P01786 (Ig heavy chain V region MOPC 47A), Mus musculus

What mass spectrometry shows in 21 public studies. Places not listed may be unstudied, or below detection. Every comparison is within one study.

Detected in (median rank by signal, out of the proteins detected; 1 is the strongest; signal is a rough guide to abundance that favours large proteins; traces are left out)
blood serum — #170 of 350 (3 studies, 130 to 260)
blood plasma — #200 of 470 (8 studies, middle half 160 to 210)
colon — #1700 of 6000 (2 studies, 1600 to 1800)
muscle — #1300 of 3500 (1 study)
spleen — #2000 of 3400 (3 studies, 2000 to 2300)
heart — #2400 of 4300 (2 studies, 1500 to 3400)
subcutaneous white adipose tissue — #3300 of 6900 (2 studies, 1700 to 4900)
visceral adipose tissue — #3500 of 6400 (2 studies, 2600 to 4500)
brown adipose tissue — #4400 of 7000 (2 studies, 3300 to 5500)
subcutaneous adipose tissue — #5000 of 8700 (1 study)

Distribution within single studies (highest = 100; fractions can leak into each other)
fractions of 4T1 cells: motile vesicles 100

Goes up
Stab2 knockout vs wild type, in blood plasma of mice: 2x (n=5)
malaria-associated ARDS at 9 days post-infection vs uninfected control, in serum of adult male DBA/2 mice: 2.7x (n=4)
malaria-associated ARDS at 9 days post-infection vs uninfected control, in TCA/acetone-precipitated serum of adult male DBA/2 mice: 3.2x (n=4)
bleomycin (21 days) vs PBS, in wild type, in lung of adult C57BL/6J mice: 2.4x (n=3)
imiquimod with vehicle gel vs vehicle gel only, in back skin of adult mice: 3x (n=6)

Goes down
activated vs naive, in primary B cells from mouse lymph nodes: quantified only in Naive (n=3)
anti-IgM (40 h) vs naive, in B cells purified from lymph nodes of adult C57BL/6 mice: 2.2x (n=3)
anti-IgM + anti-CD40 (40 h) vs naive, in B cells purified from lymph nodes of adult C57BL/6 mice: 3.1x (n=3)
anti-IgM + anti-CD40 + IL-4 (40 h) vs naive, in B cells purified from lymph nodes of adult C57BL/6 mice: 2.4x (n=3)
anti-IgM + IL-4 (40 h) vs naive, in B cells purified from lymph nodes of adult C57BL/6 mice: 4x (n=3)
Adh5 knockout vs wild type, both bleomycin-treated, in lung of adult C57BL/6J mice: 1.7x (n=3)
high-fat diet vs control diet, in subcutaneous white adipose tissue of adult male C57BL/6 mice: 2.1x (n=6)

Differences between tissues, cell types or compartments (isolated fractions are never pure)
MoVes vs small EVs, in extracellular vesicles from mouse 4T1 breast cancer cells: quantified only in MoVes (n=3)